Mus musculus Cysteine protease ATG4C (Atg4c)

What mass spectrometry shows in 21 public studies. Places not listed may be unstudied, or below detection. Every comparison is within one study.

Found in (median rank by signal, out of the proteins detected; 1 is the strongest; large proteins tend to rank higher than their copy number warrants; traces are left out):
thalamus: #4100 of 8800 (1 study)
hippocampus: #4400 of 8400 (1 study)
brain: #4500 of 6900 (5 studies, 3300 to 6300)
striatum: #5200 of 8300 (2 studies, 5100 to 5200)
forebrain: #5000 of 7600 (1 study)
retina: #4900 of 7300 (1 study)
cerebral cortex: #5500 of 8600 (1 study)
Hepa 1-6 cells: #5300 of 7800 (1 study)

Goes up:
450 mOsm/l medium vs 350 mOsm/l control, both at 37 °C [quiescent primary lung fibroblasts from mice, grown to confluence in culture]: 1.7x (n=2)
IgE and IL-33 vs untreated [cultured primary mouse mast cells]: 1.5x (n=4)
tirapazamine-resistant subline (kept in 5 µM tirapazamine) vs parental line [mouse MH22a hepatoma cells]: 1.3x (n=3)
round spermatids vs late diplotene spermatocytes [sorted male germ cells from mouse testis]: 2x (n=3)

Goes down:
lysolecithin lesion at 7 dpi vs no injection [corpus callosum of mice]: quantified only in 0 dpi control (n=4)
lysolecithin lesion at 14 dpi vs no injection [corpus callosum of mice]: 1.5x (n=5)
CMTR1 conditional knockout (Emx1-Cre) vs wild type [hippocampus of 10-week-old male mice]: 1.3x (n=4)
CDAHFD vs regular chow [liver of mice]: 2.3x (n=6)

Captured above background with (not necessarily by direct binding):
LysoTag lysosome IP vs mock IP, wild-type VPS35 [anti-HA pull-downs from immortalized mouse embryonic fibroblasts]: quantified only in WT lysosome IP (n=6)
LysoTag lysosome IP vs mock IP, VPS35 D620N [anti-HA pull-downs from immortalized mouse embryonic fibroblasts]: quantified only in D620N lysosome IP (n=6)

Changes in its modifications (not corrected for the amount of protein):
S451 phosphorylation (Q811C2): Fgfr2 lacking exon 18 vs full-length Fgfr2 [mouse NMuMG mammary epithelial cells stably expressing the indicated construct]: quantified only in Fgfr2-FL (n=4)